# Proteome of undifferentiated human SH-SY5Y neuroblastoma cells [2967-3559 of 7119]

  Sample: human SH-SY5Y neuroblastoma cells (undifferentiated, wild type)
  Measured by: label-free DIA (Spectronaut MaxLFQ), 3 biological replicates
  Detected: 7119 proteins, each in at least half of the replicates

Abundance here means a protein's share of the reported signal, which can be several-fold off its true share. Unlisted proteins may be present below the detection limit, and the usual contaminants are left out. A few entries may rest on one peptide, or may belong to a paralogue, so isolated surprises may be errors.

| Gene | Amount (ppm) | Found in |
| --- | --- | --- |
| CUL4B | 26 | 3/3 |
| AATF | 26 | 3/3 |
| PEF1 | 26 | 3/3 |
| CRTAP | 26 | 3/3 |
| NACC1 | 26 | 3/3 |
| AKAP8L | 26 | 3/3 |
| MRPS24 | 26 | 3/3 |
| PPP1R9A | 26 | 3/3 |
| HOMEZ | 26 | 3/3 |
| SWAP70 | 26 | 3/3 |
| PICALM | 26 | 3/3 |
| MTR | 26 | 3/3 |
| STX18 | 26 | 3/3 |
| DOCK1 | 26 | 3/3 |
| MAB21L1 | 26 | 3/3 |
| GTPBP10 | 25 | 3/3 |
| DDHD1 | 25 | 3/3 |
| UTP25 | 25 | 3/3 |
| RHOT1 | 25 | 3/3 |
| CHMP1B | 25 | 3/3 |
| DCX | 25 | 3/3 |
| SMNDC1 | 25 | 3/3 |
| MRPS35 | 25 | 3/3 |
| CDK7 | 25 | 3/3 |
| OTUD6B | 25 | 3/3 |
| NECAP2 | 25 | 3/3 |
| NARS2 | 25 | 3/3 |
| SHD | 25 | 3/3 |
| SYVN1 | 25 | 3/3 |
| LDB1 | 25 | 3/3 |
| GGPS1 | 25 | 3/3 |
| CSTF2T | 25 | 3/3 |
| OCRL | 25 | 3/3 |
| SMYD3 | 25 | 3/3 |
| MRPS21 | 25 | 3/3 |
| SMIM20 | 25 | 3/3 |
| GALE | 25 | 3/3 |
| RBM22 | 25 | 3/3 |
| ASF1A | 25 | 3/3 |
| HIRIP3 | 25 | 3/3 |
| TFAP2B | 25 | 3/3 |
| EHD3 | 25 | 3/3 |
| SQLE | 25 | 3/3 |
| CDK5RAP2 | 25 | 3/3 |
| FAM136A | 25 | 3/3 |
| PSME4 | 25 | 3/3 |
| SETD3 | 25 | 3/3 |
| ASF1B | 25 | 3/3 |
| RIMOC1 | 25 | 3/3 |
| MPG | 25 | 3/3 |
| BUD23 | 25 | 3/3 |
| AP3M1 | 25 | 3/3 |
| DNAAF10 | 25 | 3/3 |
| NDUFAF3 | 25 | 3/3 |
| DUSP12 | 25 | 3/3 |
| OVCA2 | 25 | 3/3 |
| EMC7 | 25 | 3/3 |
| GPSM1 | 25 | 3/3 |
| PPP1R14B | 25 | 3/3 |
| DOHH | 25 | 3/3 |
| FTH1 | 25 | 3/3 |
| SLK | 25 | 3/3 |
| BPTF | 25 | 3/3 |
| SLC22A8 | 25 | 3/3 |
| MRPL16 | 25 | 3/3 |
| TSTD1 | 25 | 3/3 |
| STRIP1 | 25 | 3/3 |
| CDKN2AIP | 25 | 3/3 |
| PDCL | 25 | 3/3 |
| TNS1 | 25 | 3/3 |
| PEG10 | 25 | 3/3 |
| MRPL34 | 25 | 3/3 |
| YIPF3 | 25 | 3/3 |
| PAXX | 25 | 3/3 |
| MGMT | 25 | 3/3 |
| GNAO1 | 25 | 3/3 |
| BLTP3B | 25 | 3/3 |
| NDUFA12 | 25 | 3/3 |
| PTBP3 | 25 | 3/3 |
| HTRA2 | 25 | 3/3 |
| KIF4A | 25 | 3/3 |
| LZTS2 | 25 | 3/3 |
| PRRC1 | 25 | 3/3 |
| SREK1 | 25 | 3/3 |
| SSU72 | 25 | 3/3 |
| SYT1 | 25 | 3/3 |
| PPP2CB | 25 | 3/3 |
| RPL36AL | 25 | 3/3 |
| SORBS3 | 25 | 3/3 |
| C2orf49 | 25 | 3/3 |
| TPP1 | 25 | 3/3 |
| NME2P1 | 25 | 3/3 |
| DCP1A | 25 | 3/3 |
| WFS1 | 25 | 3/3 |
| SERF2 | 25 | 3/3 |
| COG5 | 25 | 3/3 |
| ABCF3 | 25 | 3/3 |
| VPS13D | 25 | 3/3 |
| NRBP1 | 25 | 3/3 |
| SPAST | 25 | 3/3 |
| FBXO22 | 24 | 3/3 |
| ZMYND8 | 24 | 3/3 |
| TXNIP | 24 | 3/3 |
| PDPR | 24 | 3/3 |
| SLC25A15 | 24 | 3/3 |
| TMEM230 | 24 | 3/3 |
| DDRGK1 | 24 | 3/3 |
| PODXL | 24 | 3/3 |
| TRAPPC4 | 24 | 3/3 |
| LMF2 | 24 | 3/3 |
| ACTR10 | 24 | 3/3 |
| URI1 | 24 | 3/3 |
| MTO1 | 24 | 3/3 |
| MICALL1 | 24 | 3/3 |
| MRPL58 | 24 | 3/3 |
| NAT14 | 24 | 3/3 |
| NCS1 | 24 | 3/3 |
| CCDC137 | 24 | 3/3 |
| NCBP3 | 24 | 3/3 |
| ZMIZ1 | 24 | 3/3 |
| MEIS1 | 24 | 3/3 |
| ATP6V1H | 24 | 3/3 |
| RANBP9 | 24 | 3/3 |
| CMC2 | 24 | 3/3 |
| RPL37A | 24 | 3/3 |
| CMTR1 | 24 | 3/3 |
| MARS2 | 24 | 3/3 |
| RSRC2 | 24 | 3/3 |
| NME7 | 24 | 3/3 |
| PTGFRN | 24 | 3/3 |
| PWP1 | 24 | 3/3 |
| POGLUT3 | 24 | 3/3 |
| MAP2K3 | 24 | 3/3 |
| ORC4 | 24 | 3/3 |
| NAPG | 24 | 3/3 |
| REXO2 | 24 | 3/3 |
| DHX8 | 24 | 3/3 |
| WDR48 | 24 | 3/3 |
| NIT1 | 24 | 3/3 |
| NSMCE3 | 24 | 3/3 |
| CLPTM1 | 24 | 3/3 |
| TTC9C | 24 | 3/3 |
| EXOC1 | 24 | 3/3 |
| PRKACA | 24 | 3/3 |
| KPNA4 | 24 | 3/3 |
| BCAT2 | 24 | 3/3 |
| FKRP | 24 | 3/3 |
| NSMCE1 | 24 | 3/3 |
| FANCI | 24 | 3/3 |
| RAF1 | 24 | 3/3 |
| MAPK14 | 24 | 3/3 |
| SCYL2 | 24 | 3/3 |
| JUP | 24 | 3/3 |
| TAF9 | 23 | 3/3 |
| PDHX | 23 | 3/3 |
| SPIN1 | 23 | 3/3 |
| REC8 | 23 | 3/3 |
| PLCB4 | 23 | 3/3 |
| RAB32 | 23 | 3/3 |
| STX17 | 23 | 3/3 |
| DNASE2 | 23 | 3/3 |
| CCNK | 23 | 3/3 |
| VPS33A | 23 | 3/3 |
| SHMT1 | 23 | 3/3 |
| USP4 | 23 | 3/3 |
| UXT | 23 | 3/3 |
| MT-ATP8 | 23 | 3/3 |
| PXDN | 23 | 3/3 |
| DENND4B | 23 | 3/3 |
| RALGAPA1 | 23 | 3/3 |
| CCDC86 | 23 | 3/3 |
| DNMBP | 23 | 3/3 |
| VIRMA | 23 | 3/3 |
| UCHL3 | 23 | 3/3 |
| GIPC1 | 23 | 3/3 |
| CCDC22 | 23 | 3/3 |
| MORF4L1 | 23 | 3/3 |
| TRIP4 | 23 | 3/3 |
| ARFIP2 | 23 | 3/3 |
| WNK1 | 23 | 3/3 |
| GULP1 | 23 | 3/3 |
| SCAMP4 | 23 | 3/3 |
| ANP32E | 23 | 3/3 |
| PRSS12 | 23 | 3/3 |
| ZNF609 | 23 | 3/3 |
| RRM2B | 23 | 3/3 |
| PLGRKT | 23 | 3/3 |
| CHMP6 | 23 | 3/3 |
| HEXA | 23 | 3/3 |
| MTX2 | 23 | 3/3 |
| UBE2A | 23 | 3/3 |
| EZH2 | 23 | 3/3 |
| SOWAHC | 23 | 3/3 |
| L2HGDH | 23 | 3/3 |
| MRPL27 | 23 | 3/3 |
| REXO1 | 23 | 3/3 |
| TEAD1 | 23 | 3/3 |
| SHC1 | 23 | 3/3 |
| ADA | 23 | 3/3 |
| SCARB1 | 23 | 2/3 |
| KIN | 23 | 3/3 |
| DCHS1 | 23 | 3/3 |
| RIOX1 | 23 | 3/3 |
| OSBPL9 | 23 | 3/3 |
| ARHGEF11 | 23 | 3/3 |
| ALKBH2 | 23 | 3/3 |
| ELOA | 23 | 3/3 |
| ARIH1 | 23 | 3/3 |
| SORL1 | 23 | 3/3 |
| CNOT3 | 23 | 3/3 |
| GPX4 | 23 | 3/3 |
| YY1 | 23 | 3/3 |
| SELENOF | 23 | 3/3 |
| ATP7A | 23 | 3/3 |
| SAP30 | 23 | 3/3 |
| CAMK1 | 23 | 3/3 |
| UNC119B | 23 | 3/3 |
| USP13 | 23 | 3/3 |
| SNCA | 23 | 3/3 |
| CMSS1 | 23 | 3/3 |
| AK6 | 23 | 3/3 |
| TICAM2/TMED7 | 23 | 3/3 |
| NUDT16L1 | 23 | 3/3 |
| KGD4 | 23 | 3/3 |
| LMBR1 | 23 | 3/3 |
| MAP4K5 | 23 | 3/3 |
| AK4 | 23 | 3/3 |
| NUB1 | 23 | 3/3 |
| RBMXL1 | 23 | 3/3 |
| IKBIP | 23 | 3/3 |
| MT-CO1 | 23 | 3/3 |
| GLE1 | 23 | 3/3 |
| RPP25 | 23 | 3/3 |
| PRRT4 | 23 | 3/3 |
| OSTC | 23 | 3/3 |
| RABL3 | 23 | 3/3 |
| RIDA | 23 | 3/3 |
| SCD | 23 | 3/3 |
| CDC23 | 23 | 3/3 |
| BRAT1 | 22 | 3/3 |
| ERLEC1 | 22 | 3/3 |
| STAG1 | 22 | 3/3 |
| GLRX5 | 22 | 3/3 |
| NR2F1 | 22 | 3/3 |
| USP19 | 22 | 3/3 |
| DHX29 | 22 | 3/3 |
| STARD3NL | 22 | 3/3 |
| TXLNG | 22 | 3/3 |
| GEMIN6 | 22 | 3/3 |
| PHF20 | 22 | 3/3 |
| NDUFS6 | 22 | 3/3 |
| DTD1 | 22 | 3/3 |
| DOCK9 | 22 | 2/3 |
| SNTB2 | 22 | 3/3 |
| RPS6KB1 | 22 | 3/3 |
| WDR11 | 22 | 3/3 |
| MAOA | 22 | 3/3 |
| ADAM22 | 22 | 3/3 |
| E4F1 | 22 | 3/3 |
| PPP1R12C | 22 | 3/3 |
| UTP6 | 22 | 3/3 |
| TM9SF4 | 22 | 3/3 |
| ADI1 | 22 | 3/3 |
| NSUN5 | 22 | 3/3 |
| POLD1 | 22 | 3/3 |
| NFIA | 22 | 3/3 |
| GATA3 | 22 | 3/3 |
| GPX7 | 22 | 3/3 |
| REPS2 | 22 | 3/3 |
| CSNK2A2 | 22 | 3/3 |
| DCUN1D1 | 22 | 3/3 |
| EPB41L1 | 22 | 3/3 |
| NRCAM | 22 | 3/3 |
| GPAA1 | 22 | 3/3 |
| C9orf78 | 22 | 3/3 |
| PHC2 | 22 | 3/3 |
| MAD1L1 | 22 | 3/3 |
| KCTD12 | 22 | 3/3 |
| COQ9 | 22 | 3/3 |
| AP1G2 | 22 | 3/3 |
| TST | 22 | 3/3 |
| SNAPIN | 22 | 3/3 |
| A0A1W2PRB8 | 22 | 3/3 |
| MPRIP | 22 | 3/3 |
| PEX5 | 22 | 3/3 |
| KDM3B | 22 | 3/3 |
| ANO6 | 22 | 3/3 |
| GBF1 | 22 | 3/3 |
| CNPY3 | 22 | 3/3 |
| PPP1R13B | 22 | 3/3 |
| GON7 | 22 | 3/3 |
| ARMC9 | 22 | 3/3 |
| CD81 | 22 | 3/3 |
| RRAS2 | 22 | 3/3 |
| SLC30A9 | 22 | 3/3 |
| PITHD1 | 22 | 3/3 |
| MPZL1 | 22 | 3/3 |
| NIPSNAP3A | 22 | 3/3 |
| NDC1 | 22 | 3/3 |
| GLMN | 22 | 3/3 |
| PELO | 22 | 3/3 |
| TMEM9 | 22 | 3/3 |
| ARHGAP35 | 22 | 3/3 |
| ALDH1B1 | 22 | 3/3 |
| AKAP13 | 22 | 3/3 |
| IER3IP1 | 22 | 3/3 |
| CUL4A | 22 | 3/3 |
| CIP2A | 22 | 3/3 |
| DHCR24 | 22 | 3/3 |
| BACH2 | 22 | 3/3 |
| PARG | 22 | 3/3 |
| ERAL1 | 22 | 3/3 |
| BACC1 | 22 | 3/3 |
| CRACD | 22 | 3/3 |
| MED14 | 22 | 3/3 |
| HGH1 | 22 | 3/3 |
| HMBOX1 | 22 | 3/3 |
| CDC26 | 22 | 3/3 |
| TRAPPC1 | 22 | 3/3 |
| DHCR7 | 22 | 3/3 |
| PHKG2 | 22 | 3/3 |
| GCH1 | 22 | 3/3 |
| DLK1 | 21 | 3/3 |
| NOL11 | 21 | 3/3 |
| NKAP | 21 | 3/3 |
| CYTH3 | 21 | 3/3 |
| HAUS4 | 21 | 3/3 |
| ITPR1 | 21 | 3/3 |
| GATD1 | 21 | 3/3 |
| SLC4A1AP | 21 | 3/3 |
| TMEM70 | 21 | 3/3 |
| CTNNA2 | 21 | 3/3 |
| HMGCS1 | 21 | 3/3 |
| ADSS1 | 21 | 3/3 |
| SNX7 | 21 | 3/3 |
| NFATC2IP | 21 | 3/3 |
| CSNK1D | 21 | 3/3 |
| UTP4 | 21 | 3/3 |
| MTA3 | 21 | 3/3 |
| AGPAT3 | 21 | 3/3 |
| DNAJC12 | 21 | 3/3 |
| HAND2 | 21 | 3/3 |
| OGFOD1 | 21 | 3/3 |
| CMTM3 | 21 | 3/3 |
| KIF15 | 21 | 3/3 |
| CHMP7 | 21 | 3/3 |
| IPO11 | 21 | 3/3 |
| MACROD1 | 21 | 3/3 |
| MRPL4 | 21 | 3/3 |
| KIF2C | 21 | 3/3 |
| TOX4 | 21 | 3/3 |
| RALGAPB | 21 | 3/3 |
| CEP43 | 21 | 3/3 |
| SDAD1 | 21 | 3/3 |
| RBX1 | 21 | 3/3 |
| NOL6 | 21 | 3/3 |
| SLC7A5 | 21 | 3/3 |
| RAP2B | 21 | 3/3 |
| POLD2 | 21 | 3/3 |
| POU2F1 | 21 | 3/3 |
| GNE | 21 | 3/3 |
| WIPF2 | 21 | 3/3 |
| ZNF320 | 21 | 3/3 |
| COX20 | 21 | 3/3 |
| KAT7 | 21 | 3/3 |
| VPS53 | 21 | 3/3 |
| SEH1L | 21 | 3/3 |
| TSC22D1 | 21 | 3/3 |
| METTL1 | 21 | 3/3 |
| BECN1 | 21 | 3/3 |
| AFG2B | 21 | 3/3 |
| GOLM1 | 21 | 3/3 |
| COG7 | 21 | 3/3 |
| RASA4B | 21 | 3/3 |
| TRAPPC12 | 21 | 3/3 |
| RAB8B | 21 | 3/3 |
| DPP7 | 21 | 3/3 |
| VPS16 | 21 | 3/3 |
| SORT1 | 21 | 3/3 |
| SCRN2 | 21 | 3/3 |
| SDF2 | 21 | 3/3 |
| ASPSCR1 | 21 | 3/3 |
| MRPL54 | 21 | 3/3 |
| MT-ND2 | 21 | 3/3 |
| CUSTOS | 21 | 3/3 |
| EEA1 | 21 | 3/3 |
| VTI1B | 21 | 3/3 |
| NAA35 | 21 | 3/3 |
| ASL | 21 | 3/3 |
| TRA2A | 21 | 3/3 |
| GPHN | 21 | 3/3 |
| NCAPG2 | 21 | 3/3 |
| CSNK1E | 21 | 3/3 |
| A0A6Q8PF18 | 21 | 3/3 |
| ISG20L2 | 21 | 3/3 |
| DDX52 | 21 | 3/3 |
| TOR1A | 21 | 3/3 |
| TRIO | 21 | 3/3 |
| MTMR6 | 21 | 3/3 |
| IGBP1 | 21 | 3/3 |
| MARCHF5 | 21 | 3/3 |
| UTP11 | 21 | 3/3 |
| GNL2 | 21 | 3/3 |
| IGF1R | 21 | 3/3 |
| UCK2 | 20 | 3/3 |
| ATP6V0C | 20 | 3/3 |
| SLC4A7 | 20 | 3/3 |
| PON2 | 20 | 3/3 |
| MTPAP | 20 | 3/3 |
| GABPA | 20 | 3/3 |
| ASCC2 | 20 | 3/3 |
| PPHLN1 | 20 | 3/3 |
| GTF3C2 | 20 | 3/3 |
| GTF2E2 | 20 | 3/3 |
| SPTY2D1 | 20 | 3/3 |
| EIF1AD | 20 | 3/3 |
| EMC10 | 20 | 3/3 |
| PRR36 | 20 | 3/3 |
| TMEM50A | 20 | 3/3 |
| SGSH | 20 | 3/3 |
| MRPS15 | 20 | 3/3 |
| SGPL1 | 20 | 3/3 |
| TRMT1 | 20 | 3/3 |
| KIDINS220 | 20 | 3/3 |
| COMMD10 | 20 | 3/3 |
| YTHDC1 | 20 | 3/3 |
| DAP | 20 | 3/3 |
| UTP18 | 20 | 3/3 |
| CBFA2T2 | 20 | 3/3 |
| ANKMY2 | 20 | 3/3 |
| HERC4 | 20 | 3/3 |
| ATP5MC1/ATP5MC3/ATP5MC2 | 20 | 3/3 |
| EXOC8 | 20 | 3/3 |
| NSMCE4A | 20 | 3/3 |
| AUP1 | 20 | 3/3 |
| PSMG2 | 20 | 3/3 |
| SFSWAP | 20 | 3/3 |
| GPATCH4 | 20 | 3/3 |
| ARAP1 | 20 | 3/3 |
| BEND3 | 20 | 3/3 |
| ARMC6 | 20 | 3/3 |
| BABAM1 | 20 | 3/3 |
| RMI2 | 20 | 3/3 |
| MORC2 | 20 | 3/3 |
| NOL10 | 20 | 3/3 |
| NOP16 | 20 | 3/3 |
| EVL | 20 | 3/3 |
| NUMBL | 20 | 3/3 |
| CD9 | 20 | 3/3 |
| DDX10 | 20 | 3/3 |
| PSEN1 | 20 | 3/3 |
| TGS1 | 20 | 3/3 |
| ATP6V1G2 | 20 | 3/3 |
| BABAM2 | 20 | 3/3 |
| PCNT | 20 | 3/3 |
| DHX38 | 20 | 3/3 |
| PIGG | 20 | 3/3 |
| SPICE1 | 20 | 3/3 |
| GTF2E1 | 20 | 3/3 |
| CNOT7 | 20 | 3/3 |
| SDF4 | 20 | 3/3 |
| TATDN1 | 20 | 3/3 |
| PRCC | 20 | 3/3 |
| CCS | 20 | 3/3 |
| NUMB | 20 | 3/3 |
| PIH1D1 | 20 | 3/3 |
| CDKN2AIPNL | 20 | 3/3 |
| MLLT1 | 20 | 3/3 |
| RTF2 | 20 | 3/3 |
| INTS3 | 20 | 3/3 |
| DCAF1 | 20 | 3/3 |
| DCTN5 | 20 | 3/3 |
| WDR74 | 20 | 3/3 |
| YTHDC2 | 20 | 3/3 |
| TUBGCP3 | 20 | 3/3 |
| SRPK1 | 20 | 3/3 |
| PRIM1 | 20 | 3/3 |
| PACC1 | 20 | 3/3 |
| TPX2 | 20 | 3/3 |
| ARID3B | 20 | 3/3 |
| RRAS | 20 | 3/3 |
| AKT1 | 20 | 3/3 |
| CIAO2A | 20 | 3/3 |
| USP48 | 20 | 3/3 |
| TOM1 | 20 | 3/3 |
| DRG2 | 20 | 3/3 |
| SPTLC2 | 20 | 3/3 |
| DHX57 | 20 | 3/3 |
| HS1BP3 | 20 | 3/3 |
| MRPL2 | 20 | 3/3 |
| COA7 | 20 | 3/3 |
| UAP1 | 20 | 3/3 |
| H0YIV9 | 19 | 3/3 |
| NCK1 | 19 | 3/3 |
| NADK2 | 19 | 3/3 |
| SEC62 | 19 | 3/3 |
| KCTD15 | 19 | 3/3 |
| POLR2G | 19 | 3/3 |
| DNAJC3 | 19 | 3/3 |
| TTC27 | 19 | 3/3 |
| SPC24 | 19 | 3/3 |
| RBMS2 | 19 | 3/3 |
| SYNPO | 19 | 3/3 |
| MNAT1 | 19 | 3/3 |
| C17orf75 | 19 | 3/3 |
| ESYT2 | 19 | 3/3 |
| MRPL48 | 19 | 3/3 |
| MRPS16 | 19 | 3/3 |
| ABHD14B | 19 | 3/3 |
| INTS5 | 19 | 3/3 |
| LNPEP | 19 | 3/3 |
| TTC5 | 19 | 3/3 |
| TK1 | 19 | 3/3 |
| DESI1 | 19 | 3/3 |
| RAVER2 | 19 | 3/3 |
| ANKFY1 | 19 | 3/3 |
| POLR3A | 19 | 3/3 |
| AKAP17A | 19 | 3/3 |
| LMAN2L | 19 | 3/3 |
| DNAJC13 | 19 | 3/3 |
| CCZ1B/CCZ1 | 19 | 3/3 |
| PKN2 | 19 | 3/3 |
| DBR1 | 19 | 3/3 |
| TIMMDC1 | 19 | 3/3 |
| THOC7 | 19 | 3/3 |
| DMAC2L | 19 | 3/3 |
| MTMR2 | 19 | 3/3 |
| COMMD9 | 19 | 3/3 |
| MED27 | 19 | 3/3 |
| TMEM201 | 19 | 3/3 |
| POLR3E | 19 | 3/3 |
| COIL | 19 | 3/3 |
| TWIST1/TWIST2 | 19 | 3/3 |
| NUSAP1 | 19 | 3/3 |
| LRRC20 | 19 | 3/3 |
| PLCD4 | 19 | 3/3 |
| ORC5 | 19 | 3/3 |
| PPCS | 19 | 3/3 |
| AGFG1 | 19 | 3/3 |
| SLC39A10 | 19 | 3/3 |
| XPR1 | 19 | 3/3 |
| HOOK3 | 19 | 3/3 |
| FUCA1 | 19 | 3/3 |
| VPS72 | 19 | 3/3 |
| CDC27 | 19 | 3/3 |
| CBLB | 19 | 3/3 |
| ACBD5 | 19 | 3/3 |
| IGFBPL1 | 19 | 3/3 |
| CKS2 | 19 | 3/3 |
| ARFGAP1 | 19 | 3/3 |
| MTARC1 | 19 | 3/3 |
| STX7 | 19 | 3/3 |
| HLA-A | 19 | 3/3 |
| EMSY | 19 | 3/3 |
| GPRIN1 | 19 | 3/3 |
| INPPL1 | 19 | 3/3 |
| NGDN | 19 | 3/3 |
| GALM | 19 | 3/3 |
| FNDC3A | 19 | 3/3 |
| CC2D1A | 19 | 3/3 |
| RFT1 | 19 | 3/3 |
| INTS4 | 19 | 3/3 |
| BAZ2A | 19 | 3/3 |
| HBS1L | 18 | 3/3 |
| ATP6V0A1 | 18 | 3/3 |
| ELP2 | 18 | 3/3 |
| INIP | 18 | 3/3 |
| MRM3 | 18 | 3/3 |
| CRELD2 | 18 | 3/3 |
| CDR2L | 18 | 3/3 |
| STK4 | 18 | 3/3 |
| BEND5 | 18 | 3/3 |
| MED16 | 18 | 3/3 |
| MAIP1 | 18 | 3/3 |
| MED15 | 18 | 3/3 |
| TRMT2A | 18 | 3/3 |
| GMPPA | 18 | 3/3 |
| CAAP1 | 18 | 3/3 |
| HMGN4 | 18 | 3/3 |
| GM2A | 18 | 3/3 |
| ADPGK | 18 | 3/3 |
| CASP6 | 18 | 3/3 |
| IGSF3 | 18 | 3/3 |
| RIOX2 | 18 | 3/3 |
| TFB1M | 18 | 3/3 |
| NOA1 | 18 | 3/3 |
| ATP6AP1 | 18 | 3/3 |
| UQCR10 | 18 | 3/3 |
| RBM5 | 18 | 3/3 |
| SLC25A25 | 18 | 3/3 |
| SLC12A9 | 18 | 3/3 |
| ZNF638 | 18 | 3/3 |
| MARK3 | 18 | 3/3 |